Title: Protein composition of Arabidopsis thaliana Col-0 seeds (rows 1–267 of 7752)

Mature seeds of Arabidopsis thaliana (Columbia-0 background) were extracted whole and their total proteome measured by label-free data-independent acquisition. The material combines wild-type seeds and seeds of a mutant lacking all six type II metacaspases, both freshly harvested and stored for several months. Metacaspases are arginine/lysine-specific cysteine proteases of plants and fungi, which the study links to seed longevity.

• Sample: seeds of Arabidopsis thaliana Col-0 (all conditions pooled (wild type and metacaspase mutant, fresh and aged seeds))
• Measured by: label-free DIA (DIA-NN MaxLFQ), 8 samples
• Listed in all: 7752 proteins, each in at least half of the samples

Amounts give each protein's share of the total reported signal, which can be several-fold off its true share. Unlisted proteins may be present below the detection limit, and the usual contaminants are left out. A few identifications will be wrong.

1. CRC, 12S seed storage protein CRC — 150000 ppm
2. CRB, 12S seed storage protein CRB — 68000 ppm
3. CRA1, 12S seed storage protein CRA1 — 61000 ppm
4. PAP85, Vicilin-like seed storage protein At3g22640 — 41000 ppm
5. HSD1, 11-beta-hydroxysteroid dehydrogenase 1A — 34000 ppm
6. At5g40420, Oleosin 21.2 kDa — 29000 ppm
7. AT2S4, 2S seed storage protein 4 — 24000 ppm
8. At3g01570, Oleosin 5 — 21000 ppm
9. At4g25140, Oleosin 18.5 kDa — 20000 ppm
10. OL2, Oleosin 20.3 kDa — 12000 ppm
11. At2g28490, Vicilin-like seed storage protein At2g28490 — 12000 ppm
12. CRD, 12S seed storage protein CRD — 11000 ppm
13. TIP3-1, Aquaporin TIP3-1 — 10000 ppm
14. AT2S3, 2S seed storage protein 3 — 9900 ppm
15. At4g36700, Vicilin-like seed storage protein At4g36700 — 9800 ppm
16. SESA5, 2S seed storage protein 5 — 9500 ppm
17. ChlADR1, NADPH-dependent aldehyde reductase 1, chloroplastic — 8800 ppm
18. OBAP1A, Oil body-associated protein 1A — 7100 ppm
19. GAPC2, Glyceraldehyde-3-phosphate dehydrogenase GAPC2, cytosolic — 6500 ppm
20. A1/A3/A4/…, Elongation factor 1-alpha 1 — 5300 ppm
21. OL3, Oleosin 14.9 kDa — 4900 ppm
22. At2g28720, Histone H2B.3 — 4000 ppm
23. AT2S1, 2S seed storage protein 1 — 3900 ppm
24. PXG1, Peroxygenase 1 — 3900 ppm
25. PER1, 1-Cys peroxiredoxin PER1 — 3500 ppm
26. T22H22.25, Glycoprotein membrane GPI-anchored — 3400 ppm
27. ATS3, Embryo-specific protein ATS3 — 3300 ppm
28. APA1, Aspartic proteinase A1 — 2900 ppm
29. ATTI7, Defensin-like protein 192 — 2800 ppm
30. MOJ9.20, Eukaryotic aspartyl protease family protein — 2800 ppm
31. APA2, Aspartic proteinase A2 — 2800 ppm
32. At5g01670, At5g01670 — 2700 ppm
33. MLP1, At1g14950/F10B6_18 — 2600 ppm
34. MSD2, Superoxide dismutase [Mn] 2, mitochondrial — 2500 ppm
35. At3g05260, Glucose and ribitol dehydrogenase homolog 2 — 2400 ppm
36. OBAP2A, Oil body-associated protein 2A — 2100 ppm
37. At1g04560, AWPM-19-like family protein — 2100 ppm
38. LTP2, Non-specific lipid-transfer protein 2 — 1800 ppm
39. LEA25, Late embryogenesis abundant domain-containing protein / LEA domain-containing protein — 1800 ppm
40. At2g34700, Pollen Ole e 1 allergen and extensin family protein — 1800 ppm
41. At1g07660, Histone H4 — 1700 ppm
42. PER12, Peroxidase 12 — 1700 ppm
43. At4g27450, AT4g27450/F27G19_50 — 1700 ppm
44. MOD1, Enoyl-[acyl-carrier-protein] reductase [NADH], chloroplastic — 1700 ppm
45. GLX1, Lactoylglutathione lyase GLX1 — 1700 ppm
46. FDH1, Formate dehydrogenase, chloroplastic/mitochondrial — 1700 ppm
47. CTIMC, Triosephosphate isomerase, cytosolic — 1600 ppm
48. F26G5_50, At3g44100 — 1600 ppm
49. HSD5, 11-beta-hydroxysteroid dehydrogenase-like 5 — 1600 ppm
50. BGLU19, Beta-glucosidase 19 — 1400 ppm
51. rbcL, Ribulose bisphosphate carboxylase large chain — 1400 ppm
52. HSP17.7, 17.7 kDa class II heat shock protein — 1400 ppm
53. RPL12B, Large ribosomal subunit protein uL11y — 1400 ppm
54. RPS13B, Small ribosomal subunit protein uS15y — 1300 ppm
55. HSP70-5, Heat shock 70 kDa protein 5 — 1300 ppm
56. RBG8, Glycine-rich RNA-binding protein 8 — 1300 ppm
57. ACT7, Actin-7 — 1300 ppm
58. NSP2, Thiohydroximate-O-sulfate sulfur/sulfate-lyase (nitrile-forming) NSP2 — 1300 ppm
59. PRXIIE, Peroxiredoxin-2E, chloroplastic — 1200 ppm
60. JAL36, Jacalin-related lectin 36 — 1200 ppm
61. ENO2, Bifunctional enolase 2/transcriptional activator — 1200 ppm
62. ADH1, Alcohol dehydrogenase class-P — 1200 ppm
63. RPS9B, Small ribosomal subunit protein uS4z — 1100 ppm
64. RPS18A, Small ribosomal subunit protein uS13z/uS13y/uS13x — 1100 ppm
65. At1g24360, 3-oxoacyl-[acyl-carrier-protein] reductase, chloroplastic — 1100 ppm
66. PDF1.1, Defensin-like protein 13 — 1100 ppm
67. RPS3AB, Small ribosomal subunit protein eS1y — 1100 ppm
68. PXG2, Peroxygenase 2 — 1100 ppm
69. XTH25, Probable xyloglucan endotransglucosylase/hydrolase protein 25 — 1000 ppm
70. PAP6, Plastid-lipid-associated protein 6, chloroplastic — 1000 ppm
71. At4g31830, At4g31830 — 1000 ppm
72. At3g15260, Probable protein phosphatase 2C 39 — 1000 ppm
73. HSP17.4A, 17.4 kDa class I heat shock protein — 1000 ppm
74. At5g08670/At5g08690/At5g08680, ATP synthase subunit beta-1, mitochondrial — 1000 ppm
75. LOS1, Elongation factor 2 — 1000 ppm
76. DSI-1VOC, Dessication-induced 1VOC superfamily protein — 1000 ppm
77. CYP18-3, Peptidyl-prolyl cis-trans isomerase CYP18-3 — 1000 ppm
78. At2g18540, Vicilin-like seed storage protein At2g18540 — 1000 ppm
79. CAT3, Catalase-3 — 1000 ppm
80. SBTI1.1, Subtilisin-like protease SBT1.1 — 950 ppm
81. GAPC1, Glyceraldehyde-3-phosphate dehydrogenase GAPC1, cytosolic — 940 ppm
82. ATTI2, Defensin-like protein 193 — 920 ppm
83. PARP3, Protein ADP-ribosyltransferase PARP3 — 910 ppm
84. RPL7B, Large ribosomal subunit protein uL30y — 900 ppm
85. GLB1, Nitrogen regulatory protein P-II homolog — 900 ppm
86. HSP70-4, Heat shock 70 kDa protein 4 — 880 ppm
87. At3g20670, Probable histone H2A.2 — 880 ppm
88. MDH1, Malate dehydrogenase 1, cytoplasmic — 880 ppm
89. RPS4D, Small ribosomal subunit protein eS4x — 880 ppm
90. SCPL19, Serine carboxypeptidase-like 19 — 840 ppm
91. ACO1, Aconitate hydratase 1 — 840 ppm
92. PGK3, Phosphoglycerate kinase 3, cytosolic — 820 ppm
93. SAHH1, Adenosylhomocysteinase 1 — 820 ppm
94. OEP162, Outer envelope pore protein 16-2, chloroplastic — 820 ppm
95. GAPA1, Glyceraldehyde-3-phosphate dehydrogenase GAPA1, chloroplastic — 820 ppm
96. TPP2, Tripeptidyl-peptidase 2 — 810 ppm
97. GRF5, 14-3-3-like protein GF14 upsilon — 810 ppm
98. EIF4A1, Eukaryotic initiation factor 4A-1 — 800 ppm
99. RPS14B, Small ribosomal subunit protein uS11y — 800 ppm
100. MLP3, Major latex protein type3 — 800 ppm
101. At1g65090, Nucleolin — 800 ppm
102. NUDT3, Nudix hydrolase 3 — 790 ppm
103. At5g65350, Histone H3-like 5 — 790 ppm
104. RPL9B, Large ribosomal subunit protein uL6z/uL6y — 790 ppm
105. SSL9, Protein STRICTOSIDINE SYNTHASE-LIKE 9 — 780 ppm
106. BAS1, 2-Cys peroxiredoxin BAS1, chloroplastic — 780 ppm
107. At3g47520, Malate dehydrogenase, chloroplastic — 770 ppm
108. UGP1, UTP--glucose-1-phosphate uridylyltransferase 1 — 760 ppm
109. At2g38810, Probable histone H2A variant 2 — 760 ppm
110. BIP2, Heat shock 70 kDa protein BIP2 — 750 ppm
111. RPL5B, Large ribosomal subunit protein uL18y — 730 ppm
112. RPL23AA, Large ribosomal subunit protein uL23z — 730 ppm
113. FBA8, Fructose-bisphosphate aldolase 8, cytosolic — 730 ppm
114. RPL27B, Large ribosomal subunit protein eL27y — 720 ppm
115. KAS1, 3-oxoacyl-[acyl-carrier-protein] synthase I, chloroplastic — 720 ppm
116. VDAC3, Mitochondrial outer membrane protein porin 3 — 720 ppm
117. RACK1A, Small ribosomal subunit protein RACK1z — 710 ppm
118. ECP31, Late embryogenesis abundant protein 32 — 710 ppm
119. LEA29, Late embryogenesis abundant protein 29 — 710 ppm
120. GSTF2, Glutathione S-transferase F2 — 700 ppm
121. RPS8A, Small ribosomal subunit protein eS8z — 700 ppm
122. RUB1, Ubiquitin-NEDD8-like protein RUB1 — 690 ppm
123. GSTU19, Glutathione S-transferase U19 — 690 ppm
124. HSP70-10, Heat shock 70 kDa protein 10, mitochondrial — 690 ppm
125. HVA22B, HVA22-like protein b — 670 ppm
126. RPS20A, Small ribosomal subunit protein uS10z/uS10x — 660 ppm
127. RPL8C, Large ribosomal subunit protein uL2x — 660 ppm
128. NADP-ME1, NADP-dependent malic enzyme 1 — 650 ppm
129. RPL18AB, Large ribosomal subunit protein eL20y — 640 ppm
130. At3g16190, Probable inactive nicotinamidase At3g16190 — 640 ppm
131. NDK1, Nucleoside diphosphate kinase 1 — 630 ppm
132. APA3, Aspartic proteinase A3 — 620 ppm
133. RPL18C, Large ribosomal subunit protein eL18x — 620 ppm
134. RPS3A, Small ribosomal subunit protein uS3z — 610 ppm
135. RAN1, GTP-binding nuclear protein Ran-1 — 610 ppm
136. AAC1, ADP,ATP carrier protein 1, mitochondrial — 610 ppm
137. TSN2, Ribonuclease TUDOR 2 — 610 ppm
138. PSBS, Photosystem II 22 kDa protein, chloroplastic — 600 ppm
139. atpB, ATP synthase subunit beta, chloroplastic — 600 ppm
140. RPS2C, Small ribosomal subunit protein uS5x — 600 ppm
141. At4g36195, Prolyl carboxypeptidase like protein — 600 ppm
142. TIL, Temperature-induced lipocalin-1 — 600 ppm
143. SAHH2, Adenosylhomocysteinase 2 — 600 ppm
144. ELF5A-3, Eukaryotic translation initiation factor 5A-3 — 600 ppm
145. FBA3, Fructose-bisphosphate aldolase 3, chloroplastic — 590 ppm
146. PDIL1-1, Protein disulfide isomerase-like 1-1 — 590 ppm
147. TRX3, Thioredoxin H3 — 590 ppm
148. DJ1A, Protein DJ-1 homolog A — 580 ppm
149. RPSaA, Small ribosomal subunit protein uS2z — 580 ppm
150. HSP70-6, Heat shock 70 kDa protein 6, chloroplastic — 580 ppm
151. DHAR1, Glutathione S-transferase DHAR1, mitochondrial — 580 ppm
152. ADH2, Alcohol dehydrogenase class-3 — 580 ppm
153. RGP1, UDP-arabinopyranose mutase 1 — 570 ppm
154. GSTU20, Glutathione S-transferase U20 — 570 ppm
155. RPS19A, Small ribosomal subunit protein eS19z — 570 ppm
156. AIG2LA, AIG2-like protein A — 570 ppm
157. RPL17A, Large ribosomal subunit protein uL22z — 570 ppm
158. RPS23B, Small ribosomal subunit protein uS12y — 560 ppm
159. RPL11B/RPL11A, Large ribosomal subunit protein uL5y/uL5x/uL5w — 560 ppm
160. At1g60710, Probable aldo-keto reductase 4 — 560 ppm
161. HSP90-3, Heat shock protein 90-3 — 550 ppm
162. RBCS-1A, Ribulose bisphosphate carboxylase small subunit 1A, chloroplastic — 550 ppm
163. RPL15B, Large ribosomal subunit protein eL15y — 550 ppm
164. OBAP2C, Oil body-associated protein 2C — 550 ppm
165. At3g11930, AT3G11930 protein — 540 ppm
166. XYL1, Alpha-xylosidase 1 — 540 ppm
167. PME36, Probable pectinesterase/pectinesterase inhibitor 36 — 540 ppm
168. AER, NADPH-dependent oxidoreductase 2-alkenal reductase — 530 ppm
169. At2g22230, 3-hydroxyacyl-[acyl-carrier-protein] dehydratase — 530 ppm
170. ATPA, ATP synthase subunit alpha, mitochondrial — 530 ppm
171. RPL10AA, Large ribosomal subunit protein uL1z — 530 ppm
172. RPL10C, Large ribosomal subunit protein uL16x — 530 ppm
173. MLP2, Major latex homologue type2 — 530 ppm
174. RPS17A/RPS17D/RPS17B, Small ribosomal subunit protein eS17z — 530 ppm
175. RPL23A, Large ribosomal subunit protein uL14x/uL14z/uL14y — 520 ppm
176. At3g17520, Late embryogenesis abundant protein (LEA) family protein — 520 ppm
177. At5g19510, Elongation factor 1-beta 2 — 520 ppm
178. GAPB, Glyceraldehyde-3-phosphate dehydrogenase GAPB, chloroplastic — 520 ppm
179. RPS11A, Small ribosomal subunit protein uS17z — 510 ppm
180. PED1, 3-ketoacyl-CoA thiolase 2, peroxisomal — 510 ppm
181. RPP0C, Large ribosomal subunit protein uL10x — 510 ppm
182. ALDH7B4, Aldehyde dehydrogenase family 7 member B4 — 500 ppm
183. RPS15A, Small ribosomal subunit protein uS19u — 500 ppm
184. RPL7AB, Large ribosomal subunit protein eL8y — 500 ppm
185. RPS27A/RPS27B, Small ribosomal subunit protein eS27z — 500 ppm
186. CAT2, Catalase-2 — 490 ppm
187. MLS, Malate synthase — 490 ppm
188. bVPE, Vacuolar-processing enzyme beta-isozyme — 490 ppm
189. At5g19860, At5g19860 — 490 ppm
190. FER2, Ferritin-2, chloroplastic — 480 ppm
191. F26K9_160, AT3g62730/F26K9_160 — 480 ppm
192. RIDA, Reactive Intermediate Deaminase A, chloroplastic — 480 ppm
193. RPS12A, Small ribosomal subunit protein eS12z — 480 ppm
194. OASA1, Cysteine synthase 1 — 480 ppm
195. PRXIIB, Peroxiredoxin-2B — 480 ppm
196. TRA2, Aldolase-type TIM barrel family protein — 480 ppm
197. RPS15AA, Small ribosomal subunit protein uS8z/uS8w — 480 ppm
198. At5g10160, 3-hydroxyacyl-[acyl-carrier-protein] dehydratase — 470 ppm
199. PLAT2, PLAT domain-containing protein 2 — 470 ppm
200. LTPG1, Non-specific lipid transfer protein GPI-anchored 1 — 470 ppm
201. RPS7C, Small ribosomal subunit protein eS7x — 460 ppm
202. RPL14B, Large ribosomal subunit protein eL14y — 460 ppm
203. MS1, 5-methyltetrahydropteroyltriglutamate--homocysteine methyltransferase 1 — 460 ppm
204. TUBB9, Tubulin beta-9 chain — 460 ppm
205. RPL4A, Large ribosomal subunit protein uL4z — 460 ppm
206. MLP31, MLP-like protein 31 — 450 ppm
207. RPL6A, Large ribosomal subunit protein eL6z — 450 ppm
208. RPL24A, Large ribosomal subunit protein eL24z — 450 ppm
209. NIT1, Nitrilase 1 — 440 ppm
210. CAT1, Catalase-1 — 440 ppm
211. RPL35A, Large ribosomal subunit protein uL29z — 440 ppm
212. At4g02360, T14P8.17 — 440 ppm
213. RPL13AB, Large ribosomal subunit protein uL13y — 440 ppm
214. VDAC1, Mitochondrial outer membrane protein porin 1 — 440 ppm
215. PGK1, Phosphoglycerate kinase 1, chloroplastic — 440 ppm
216. RABD2C, Ras-related protein RABD2c — 440 ppm
217. RPS16A, Small ribosomal subunit protein uS9z — 430 ppm
218. TCTP1, Translationally-controlled tumor protein 1 — 430 ppm
219. T12E18_90, AT3g54400/T12E18_90 — 430 ppm
220. FBA6, Fructose-bisphosphate aldolase 6, cytosolic — 430 ppm
221. RPS28A, Small ribosomal subunit protein eS28z/eS28y — 430 ppm
222. RPT6A, 26S proteasome regulatory subunit 8 homolog A — 420 ppm
223. At3g53040, Late embryogenesis abundant protein At3g53040 — 420 ppm
224. XYLA, Xylose isomerase — 420 ppm
225. CYP18-4, Peptidyl-prolyl cis-trans isomerase CYP18-4 — 420 ppm
226. ENO1, Enolase 1, chloroplastic — 420 ppm
227. RPS5A, Small ribosomal subunit protein uS7z — 420 ppm
228. ARP1, Large ribosomal subunit protein uL3z — 410 ppm
229. AAE3, Oxalate--CoA ligase — 410 ppm
230. PER22, Peroxidase 22 — 410 ppm
231. RPL26A, Large ribosomal subunit protein uL24z — 410 ppm
232. CNX1, Calnexin homolog 1 — 400 ppm
233. CSY4, Citrate synthase 4, mitochondrial — 400 ppm
234. ASP2, Aspartate aminotransferase, cytoplasmic isozyme 1 — 400 ppm
235. PDF2.1, Defensin-like protein 4 — 400 ppm
236. RPS27AB/RPS27AC, Ubiquitin-ribosomal protein eS31y fusion protein — 400 ppm
237. RABG3F, Ras-related protein RABG3f — 400 ppm
238. CYS6, Cysteine proteinase inhibitor 6 — 390 ppm
239. PLAT1, PLAT domain-containing protein 1 — 390 ppm
240. CYP20-3, Peptidyl-prolyl cis-trans isomerase CYP20-3, chloroplastic — 380 ppm
241. BIP1, Heat shock 70 kDa protein BIP1 — 380 ppm
242. GPX6, Probable phospholipid hydroperoxide glutathione peroxidase 6, mitochondrial — 380 ppm
243. RPL13B, Large ribosomal subunit protein eL13z — 380 ppm
244. KAB1, Probable voltage-gated potassium channel subunit beta — 380 ppm
245. SHM4, Serine hydroxymethyltransferase 4 — 370 ppm
246. TKL-1, Transketolase-1, chloroplastic — 360 ppm
247. GDI1, Guanosine nucleotide diphosphate dissociation inhibitor 1 — 360 ppm
248. HSP70-8, Heat shock 70 kDa protein 8 — 360 ppm
249. RPL30C, Large ribosomal subunit protein eL30x — 360 ppm
250. SOUL-1, SOUL heme-binding family protein — 360 ppm
251. RPS25D, Small ribosomal subunit protein eS25x — 360 ppm
252. At5g02240, Uncharacterized protein At5g02240 — 350 ppm
253. AVP1, Pyrophosphate-energized vacuolar membrane proton pump 1 — 350 ppm
254. GRF1, 14-3-3-like protein GF14 chi — 350 ppm
255. GRF8, 14-3-3-like protein G-BOX factor 14 kappa — 350 ppm
256. PBA1, Proteasome subunit beta type-6 — 350 ppm
257. BGAL3, Beta-galactosidase 3 — 350 ppm
258. RPS16B, Small ribosomal subunit protein uS9y — 340 ppm
259. AIM1, Peroxisomal fatty acid beta-oxidation multifunctional protein AIM1 — 340 ppm
260. RPL22B, Large ribosomal subunit protein eL22z — 340 ppm
261. RPS3AA, Small ribosomal subunit protein eS1z — 340 ppm
262. KTI5, Kunitz trypsin inhibitor 5 — 340 ppm
263. CLPB1, Chaperone protein ClpB1 — 340 ppm
264. BGLU44, Beta-glucosidase 44 — 340 ppm
265. RPL6C, Large ribosomal subunit protein eL6x — 330 ppm
266. PDC2, Pyruvate decarboxylase 2 — 330 ppm
267. RPS6B, Small ribosomal subunit protein eS6y — 330 ppm

The most abundant proteins are seed reserves: 12S cruciferins (CRA1, CRB, CRC, CRD), vicilin-like globulins and 2S albumins, together with oleosins, the steroleosin HSD1 and oil-body-associated proteins that coat the lipid droplets of the embryo. The tonoplast aquaporin TIP3-1, typical of protein storage vacuoles in seeds, also ranks high. Because genotypes and seed ages are pooled, this list reflects the seed in general and not any one of them.